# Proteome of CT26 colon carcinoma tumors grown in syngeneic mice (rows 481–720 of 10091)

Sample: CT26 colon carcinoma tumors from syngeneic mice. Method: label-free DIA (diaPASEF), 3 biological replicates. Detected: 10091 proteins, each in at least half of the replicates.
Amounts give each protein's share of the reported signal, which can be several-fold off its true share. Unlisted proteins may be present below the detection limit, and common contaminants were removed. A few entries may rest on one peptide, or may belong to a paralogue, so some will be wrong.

| rank | gene | description | share (%) |
| --- | --- | --- | --- |
| 481 | Ddx21 | Nucleolar RNA helicase 2 | 0.04 |
| 482 | Spcs2 | Signal peptidase complex subunit 2 | 0.04 |
| 483 | Elob | Elongin-B | 0.04 |
| 484 | Sf3b1 | Splicing factor 3B subunit 1 | 0.04 |
| 485 | Rcc2 | Protein RCC2 | 0.04 |
| 486 | Rplp1 | Large ribosomal subunit protein P1 | 0.04 |
| 487 | Cox7c | Cytochrome c oxidase subunit 7C, mitochondrial | 0.04 |
| 488 | Atic | Bifunctional purine biosynthesis protein ATIC | 0.04 |
| 489 | Cap1 | Adenylyl cyclase-associated protein 1 | 0.04 |
| 490 | Radil | Ras-associating and dilute domain-containing protein | 0.04 |
| 491 | Psat1 | Phosphoserine aminotransferase | 0.04 |
| 492 | Cnpy2 | Protein canopy homolog 2 | 0.04 |
| 493 | Mcm7 | DNA replication licensing factor MCM7 | 0.04 |
| 494 | Trap1 | Heat shock protein 75 kDa, mitochondrial | 0.039 |
| 495 | Tap2 | Antigen peptide transporter 2 | 0.039 |
| 496 | Ppp2cb | Serine/threonine-protein phosphatase 2A catalytic subunit beta isoform | 0.039 |
| 497 | Slc25a11 | Mitochondrial 2-oxoglutarate/malate carrier protein | 0.039 |
| 498 | Vwa5a | von Willebrand factor A domain-containing protein 5A | 0.039 |
| 499 | Lars1 | Leucine--tRNA ligase, cytoplasmic | 0.039 |
| 500 | Cct5 | T-complex protein 1 subunit epsilon | 0.039 |
| 501 | Rbm8a | RNA-binding protein 8A | 0.039 |
| 502 | Myo1c | Unconventional myosin-Ic | 0.039 |
| 503 | Ybx3 | Y-box-binding protein 3 | 0.039 |
| 504 | Echs1 | Enoyl-CoA hydratase, mitochondrial | 0.039 |
| 505 | Tkt | Transketolase | 0.039 |
| 506 | Lnpep | Leucyl-cystinyl aminopeptidase | 0.039 |
| 507 | Arpc2 | Actin-related protein 2/3 complex subunit 2 | 0.039 |
| 508 | mt-Nd3 | NADH-ubiquinone oxidoreductase chain 3 | 0.039 |
| 509 | Crmp1 | Dihydropyrimidinase-related protein 1 | 0.039 |
| 510 | Pdhb | Pyruvate dehydrogenase E1 component subunit beta, mitochondrial | 0.039 |
| 511 | Srsf6 | Serine/arginine-rich splicing factor 6 | 0.039 |
| 512 | Sptan1 | Spectrin alpha chain, non-erythrocytic 1 | 0.039 |
| 513 | Lman1 | Protein ERGIC-53 | 0.038 |
| 514 | Eif1a | Eukaryotic translation initiation factor 1A | 0.038 |
| 515 | Eif3c | Eukaryotic translation initiation factor 3 subunit C | 0.037 |
| 516 | Got1 | Aspartate aminotransferase, cytoplasmic | 0.037 |
| 517 | Park7 | Parkinson disease protein 7 homolog | 0.037 |
| 518 | Psmc3 | 26S proteasome regulatory subunit 6A | 0.037 |
| 519 | Ak2 | Adenylate kinase 2, mitochondrial | 0.037 |
| 520 | Stoml2 | Stomatin-like protein 2, mitochondrial | 0.037 |
| 521 | Srsf2 | Serine/arginine-rich splicing factor 2 | 0.037 |
| 522 | Etf1 | Eukaryotic peptide chain release factor subunit 1 | 0.037 |
| 523 | Timm8a1 | Mitochondrial import inner membrane translocase subunit Tim8 A | 0.037 |
| 524 | Apoa2 | Apolipoprotein A-II | 0.037 |
| 525 | Krtcap2 | Dolichyl-diphosphooligosaccharide--protein glycosyltransferase subunit KCP2 | 0.037 |
| 526 | Sacm1l | Phosphatidylinositol-3-phosphatase SAC1 | 0.037 |
| 527 | Iap | IgE-binding protein | 0.037 |
| 528 | Atp5f1e | ATP synthase F(1) complex subunit epsilon, mitochondrial | 0.036 |
| 529 | Atp2b1 | Plasma membrane calcium-transporting ATPase 1 | 0.036 |
| 530 | Hnrnpa0 | Heterogeneous nuclear ribonucleoprotein A0 | 0.036 |
| 531 | Anxa6 | Annexin A6 | 0.036 |
| 532 | Ryr1 | Ryanodine receptor 1 | 0.036 |
| 533 | Fscn1 | Fascin | 0.036 |
| 534 | Psmb4 | Proteasome subunit beta type-4 | 0.036 |
| 535 | Adss2 | Adenylosuccinate synthetase isozyme 2 | 0.036 |
| 536 | Acot9 | Acyl-coenzyme A thioesterase 9, mitochondrial | 0.036 |
| 537 | Arl6ip5 | PRA1 family protein 3 | 0.036 |
| 538 | Chchd3 | MICOS complex subunit Mic19 | 0.036 |
| 539 | Dpysl4 | Dihydropyrimidinase-related protein 4 | 0.036 |
| 540 | Dhx15 | ATP-dependent RNA helicase DHX15 | 0.036 |
| 541 | Samm50 | Sorting and assembly machinery component 50 homolog | 0.036 |
| 542 | Lrpprc | Leucine-rich PPR motif-containing protein, mitochondrial | 0.036 |
| 543 | Hsd17b4 | Peroxisomal multifunctional enzyme type 2 | 0.035 |
| 544 | Uqcrb | Cytochrome b-c1 complex subunit 7 | 0.035 |
| 545 | Erh | Enhancer of rudimentary homolog | 0.035 |
| 546 | Mmaa | Methylmalonic aciduria type A homolog, mitochondrial | 0.035 |
| 547 | Glo1 | Lactoylglutathione lyase | 0.035 |
| 548 | Ddx3x | ATP-dependent RNA helicase DDX3X | 0.035 |
| 549 | Upp1 | Uridine phosphorylase 1 | 0.035 |
| 550 | Hk1 | Hexokinase-1 | 0.035 |
| 551 | Rps24 | Small ribosomal subunit protein eS24 | 0.035 |
| 552 | Nsdhl | Sterol-4-alpha-carboxylate 3-dehydrogenase, decarboxylating | 0.035 |
| 553 | Fcgr3 | Low affinity immunoglobulin gamma Fc region receptor III | 0.035 |
| 554 | Gtf3c4 | General transcription factor 3C polypeptide 4 | 0.034 |
| 555 | Fkbp4 | Peptidyl-prolyl cis-trans isomerase FKBP4 | 0.034 |
| 556 | Eif6 | Eukaryotic translation initiation factor 6 | 0.034 |
| 557 | Dnaja2 | DnaJ homolog subfamily A member 2 | 0.034 |
| 558 | Rhoa | Transforming protein RhoA | 0.034 |
| 559 | Ndrg1 | Protein NDRG1 | 0.034 |
| 560 | Tmed5 | Transmembrane emp24 domain-containing protein 5 | 0.034 |
| 561 | Psma4 | Proteasome subunit alpha type-4 | 0.034 |
| 562 | Dstn | Destrin | 0.034 |
| 563 | Psme2 | Proteasome activator complex subunit 2 | 0.034 |
| 564 | Gar1 | H/ACA ribonucleoprotein complex subunit 1 | 0.034 |
| 565 | P4ha1 | Prolyl 4-hydroxylase subunit alpha-1 | 0.034 |
| 566 | Ostc | Oligosaccharyltransferase complex subunit OSTC | 0.034 |
| 567 | Hadha | Trifunctional enzyme subunit alpha, mitochondrial | 0.034 |
| 568 | Tspo | Translocator protein | 0.034 |
| 569 | Banf1 | Barrier-to-autointegration factor | 0.034 |
| 570 | Arpc1b | Actin-related protein 2/3 complex subunit 1B | 0.033 |
| 571 | Slc4a1 | Band 3 anion transport protein | 0.033 |
| 572 | Cand1 | Cullin-associated NEDD8-dissociated protein 1 | 0.033 |
| 573 | Hnrnpf | Heterogeneous nuclear ribonucleoprotein F | 0.033 |
| 574 | Ipo7 | Importin-7 | 0.033 |
| 575 | Kars1 | Lysine--tRNA ligase | 0.033 |
| 576 | Alyref | THO complex subunit 4 | 0.033 |
| 577 | Slc25a1 | Tricarboxylate transport protein, mitochondrial | 0.033 |
| 578 | Ugdh | UDP-glucose 6-dehydrogenase | 0.033 |
| 579 | Manf | Mesencephalic astrocyte-derived neurotrophic factor | 0.033 |
| 580 | Ndufb7 | NADH dehydrogenase [ubiquinone] 1 beta subcomplex subunit 7 | 0.033 |
| 581 | Ndufv1 | NADH dehydrogenase [ubiquinone] flavoprotein 1, mitochondrial | 0.033 |
| 582 | Oxct1 | Succinyl-CoA:3-ketoacid coenzyme A transferase 1, mitochondrial | 0.033 |
| 583 | Epb41l2 | Band 4.1-like protein 2 | 0.033 |
| 584 | Samhd1 | Deoxynucleoside triphosphate triphosphohydrolase SAMHD1 | 0.033 |
| 585 | Ndufa9 | NADH dehydrogenase [ubiquinone] 1 alpha subcomplex subunit 9, mitochondrial | 0.033 |
| 586 | Lap3 | Cytosol aminopeptidase | 0.033 |
| 587 | Tmem43 | Transmembrane protein 43 | 0.033 |
| 588 | Ethe1 | Persulfide dioxygenase ETHE1, mitochondrial | 0.033 |
| 589 | Psma1 | Proteasome subunit alpha type-1 | 0.033 |
| 590 | Nudc | Nuclear migration protein nudC | 0.033 |
| 591 | Matr3 | Matrin-3 | 0.033 |
| 592 | Cstb | Cystatin-B | 0.032 |
| 593 | Mogs | Mannosyl-oligosaccharide glucosidase | 0.032 |
| 594 | Ube2m | NEDD8-conjugating enzyme Ubc12 | 0.032 |
| 595 | Serpinb6 | Serpin B6 | 0.032 |
| 596 | Sgpl1 | Sphingosine-1-phosphate lyase 1 | 0.032 |
| 597 | Atp6v0d1 | V-type proton ATPase subunit d 1 | 0.032 |
| 598 | Nup85 | Nuclear pore complex protein Nup85 | 0.032 |
| 599 | Prpf8 | Pre-mRNA-processing-splicing factor 8 | 0.032 |
| 600 | Mtdh | Protein LYRIC | 0.032 |
| 601 | Ipo4 | Importin-4 | 0.032 |
| 602 | Tubb6 | Tubulin beta-6 chain | 0.032 |
| 603 | H2ac21 | Histone H2A type 2-B | 0.032 |
| 604 | S100a9 | Protein S100-A9 | 0.032 |
| 605 | Hmgb1 | High mobility group protein B1 | 0.032 |
| 606 | Itgb2 | Integrin beta-2 | 0.032 |
| 607 | Acot1 | Acyl-coenzyme A thioesterase 1 | 0.032 |
| 608 | Cltb | Clathrin light chain B | 0.031 |
| 609 | Mrc1 | Macrophage mannose receptor 1 | 0.031 |
| 610 | Ptgs1 | Prostaglandin G/H synthase 1 | 0.031 |
| 611 | Psmb2 | Proteasome subunit beta type-2 | 0.031 |
| 612 | Ptbp2 | Polypyrimidine tract-binding protein 2 | 0.031 |
| 613 | Actr5 | Actin-related protein 5 | 0.031 |
| 614 | Psmd11 | 26S proteasome non-ATPase regulatory subunit 11 | 0.031 |
| 615 | Eprs1 | Bifunctional glutamate/proline--tRNA ligase | 0.031 |
| 616 | Rars1 | Arginine--tRNA ligase, cytoplasmic | 0.031 |
| 617 | Ndufa2 | NADH dehydrogenase [ubiquinone] 1 alpha subcomplex subunit 2 | 0.031 |
| 618 | Vamp3 | Vesicle-associated membrane protein 3 | 0.031 |
| 619 | Cep104 | Centrosomal protein of 104 kDa | 0.031 |
| 620 | Erp44 | Endoplasmic reticulum resident protein 44 | 0.031 |
| 621 | Clta | Clathrin light chain A | 0.031 |
| 622 | Esyt1 | Extended synaptotagmin-1 | 0.031 |
| 623 | Rap1b | Ras-related protein Rap-1b | 0.031 |
| 624 | Nop2 | 28S rRNA (cytosine-C(5))-methyltransferase | 0.031 |
| 625 | Tmx1 | Thioredoxin-related transmembrane protein 1 | 0.031 |
| 626 | Cyb5a | Cytochrome b5 | 0.03 |
| 627 | Ckap4 | Cytoskeleton-associated protein 4 | 0.03 |
| 628 | Psmc4 | 26S proteasome regulatory subunit 6B | 0.03 |
| 629 | Luc7l2 | Putative RNA-binding protein Luc7-like 2 | 0.03 |
| 630 | Psma3 | Proteasome subunit alpha type-3 | 0.03 |
| 631 | Prdx4 | Peroxiredoxin-4 | 0.03 |
| 632 | Fubp1 | Far upstream element-binding protein 1 | 0.03 |
| 633 | Sec22b | Vesicle-trafficking protein SEC22b | 0.03 |
| 634 | Mthfd1 | C-1-tetrahydrofolate synthase, cytoplasmic | 0.03 |
| 635 | Cisd1 | CDGSH iron-sulfur domain-containing protein 1 | 0.03 |
| 636 | Eif4h | Eukaryotic translation initiation factor 4H | 0.03 |
| 637 | Pdcd6ip | Programmed cell death 6-interacting protein | 0.03 |
| 638 | Nras | GTPase NRas | 0.03 |
| 639 | Bst2 | Bone marrow stromal antigen 2 | 0.029 |
| 640 | Mvp | Major vault protein | 0.029 |
| 641 | Sh3bgrl3 | SH3 domain-binding glutamic acid-rich-like protein 3 | 0.029 |
| 642 | Copa | Coatomer subunit alpha | 0.029 |
| 643 | Capza1 | F-actin-capping protein subunit alpha-1 | 0.029 |
| 644 | G6pdx | Glucose-6-phosphate 1-dehydrogenase X | 0.029 |
| 645 | Ier3ip1 | Immediate early response 3-interacting protein 1 | 0.029 |
| 646 | Stat1 | Signal transducer and activator of transcription 1 | 0.029 |
| 647 | Grpel1 | GrpE protein homolog 1, mitochondrial | 0.029 |
| 648 | Rtn3 | Reticulon-3 | 0.029 |
| 649 | Mtcl1 | Microtubule cross-linking factor 1 | 0.029 |
| 650 | Hnrnpul2 | Heterogeneous nuclear ribonucleoprotein U-like protein 2 | 0.029 |
| 651 | C3 | Complement C3 | 0.029 |
| 652 | Sting1 | Stimulator of interferon genes protein | 0.029 |
| 653 | Psmb1 | Proteasome subunit beta type-1 | 0.029 |
| 654 | Snrpa1 | U2 small nuclear ribonucleoprotein A' | 0.029 |
| 655 | Usp14 | Ubiquitin carboxyl-terminal hydrolase 14 | 0.029 |
| 656 | Sdhc | Succinate dehydrogenase cytochrome b560 subunit, mitochondrial | 0.029 |
| 657 | Mcm3 | DNA replication licensing factor MCM3 | 0.029 |
| 658 | Ppid | Peptidyl-prolyl cis-trans isomerase D | 0.028 |
| 659 | Rrbp1 | Ribosome-binding protein 1 | 0.028 |
| 660 | Snrpa | U1 small nuclear ribonucleoprotein A | 0.028 |
| 661 | Api5 | Apoptosis inhibitor 5 | 0.028 |
| 662 | Ctsd | Cathepsin D | 0.028 |
| 663 | Tpt1 | Translationally-controlled tumor protein | 0.028 |
| 664 | Pafah1b3 | Platelet-activating factor acetylhydrolase IB subunit alpha1 | 0.028 |
| 665 | Mtch2 | Mitochondrial carrier homolog 2 | 0.028 |
| 666 | Sub1 | Activated RNA polymerase II transcriptional coactivator p15 | 0.028 |
| 667 | Gck | Hexokinase-4 | 0.028 |
| 668 | Prps1 | Ribose-phosphate pyrophosphokinase 1 | 0.028 |
| 669 | Copb1 | Coatomer subunit beta | 0.028 |
| 670 | Fkbp10 | Peptidyl-prolyl cis-trans isomerase FKBP10 | 0.028 |
| 671 | Capzb | F-actin-capping protein subunit beta | 0.028 |
| 672 | Aprt | Adenine phosphoribosyltransferase | 0.028 |
| 673 | H1-5 | Histone H1.5 | 0.028 |
| 674 | Pls3 | Plastin-3 | 0.028 |
| 675 | Eif2s1 | Eukaryotic translation initiation factor 2 subunit 1 | 0.028 |
| 676 | Wars1 | Tryptophan--tRNA ligase, cytoplasmic | 0.028 |
| 677 | Mcm5 | DNA replication licensing factor MCM5 | 0.028 |
| 678 | Vcl | Vinculin | 0.028 |
| 679 | Npc2 | NPC intracellular cholesterol transporter 2 | 0.028 |
| 680 | Cept1 | Choline/ethanolaminephosphotransferase 1 | 0.028 |
| 681 | Eif1 | Eukaryotic translation initiation factor 1 | 0.028 |
| 682 | Apex1 | DNA repair nuclease/redox regulator APEX1 | 0.027 |
| 683 | Rab1b | Ras-related protein Rab-1B | 0.027 |
| 684 | Reep5 | Receptor expression-enhancing protein 5 | 0.027 |
| 685 | Pon3 | Serum paraoxonase/lactonase 3 | 0.027 |
| 686 | Asah1 | Acid ceramidase | 0.027 |
| 687 | Ghitm | Growth hormone-inducible transmembrane protein | 0.027 |
| 688 | Ranbp1 | Ran-specific GTPase-activating protein | 0.027 |
| 689 | Surf4 | Surfeit locus protein 4 | 0.027 |
| 690 | Hars1 | Histidine--tRNA ligase, cytoplasmic | 0.027 |
| 691 | Pafah1b2 | Platelet-activating factor acetylhydrolase IB subunit alpha2 | 0.027 |
| 692 | Psmd6 | 26S proteasome non-ATPase regulatory subunit 6 | 0.027 |
| 693 | Cnbp | CCHC-type zinc finger nucleic acid binding protein | 0.027 |
| 694 | Ezr | Ezrin | 0.027 |
| 695 | Ppp2r1a | Serine/threonine-protein phosphatase 2A 65 kDa regulatory subunit A alpha isoform | 0.027 |
| 696 | Ehd3 | EH domain-containing protein 3 | 0.027 |
| 697 | Get3 | ATPase GET3 | 0.027 |
| 698 | Atp5pf | ATP synthase peripheral stalk subunit F6, mitochondrial | 0.027 |
| 699 | Snrpd1 | Small nuclear ribonucleoprotein Sm D1 | 0.026 |
| 700 | Arpc5 | Actin-related protein 2/3 complex subunit 5 | 0.026 |
| 701 | Fis1 | Mitochondrial fission 1 protein | 0.026 |
| 702 | Tmem109 | Voltage-gated monoatomic cation channel TMEM109 | 0.026 |
| 703 | Prpf19 | Pre-mRNA-processing factor 19 | 0.026 |
| 704 | Nsf | Vesicle-fusing ATPase | 0.026 |
| 705 | Fbxl22 | F-box and leucine-rich protein 22 | 0.026 |
| 706 | Nucb1 | Nucleobindin-1 | 0.026 |
| 707 | Hdac1 | Histone deacetylase 1 | 0.026 |
| 708 | Ipo5 | Importin-5 | 0.026 |
| 709 | Rras | Ras-related protein R-Ras | 0.026 |
| 710 | Mcm2 | DNA replication licensing factor MCM2 | 0.026 |
| 711 | Psmb8 | Proteasome subunit beta type-8 | 0.026 |
| 712 | Erap1 | Endoplasmic reticulum aminopeptidase 1 | 0.026 |
| 713 | Tomm20 | Mitochondrial import receptor subunit TOM20 homolog | 0.026 |
| 714 | Pdlim1 | PDZ and LIM domain protein 1 | 0.026 |
| 715 | Hdgfl2 | Hepatoma-derived growth factor-related protein 2 | 0.026 |
| 716 | Snrnp200 | U5 small nuclear ribonucleoprotein 200 kDa helicase | 0.026 |
| 717 | Ndufb5 | NADH dehydrogenase [ubiquinone] 1 beta subcomplex subunit 5, mitochondrial | 0.026 |
| 718 | Psma5 | Proteasome subunit alpha type-5 | 0.026 |
| 719 | Ndufc2 | NADH dehydrogenase [ubiquinone] 1 subunit C2 | 0.026 |
| 720 | Gtf2i | General transcription factor II-I | 0.026 |